## gapvd1 (GTPase-activating protein and VPS9 domain-containing protein 1) in Danio rerio

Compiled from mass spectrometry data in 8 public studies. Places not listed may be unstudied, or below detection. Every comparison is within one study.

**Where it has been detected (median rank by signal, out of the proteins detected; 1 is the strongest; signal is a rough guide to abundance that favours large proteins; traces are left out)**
  gastrointestinal tract | no. 940 of 1700 (1 study)
  atrium | no. 1900 of 5300 (1 study)
  embryo | no. 2200 of 5700 (2 studies, 2100 to 2300)
  ventricle | no. 2300 of 5000 (1 study)
  liver | no. 2800 of 5200 (1 study)
  sperm | no. 2800 of 4700 (1 study)
  PAC2 cells | no. 3500 of 6400 (1 study)
  larval trunk | no. 3700 of 5700 (1 study)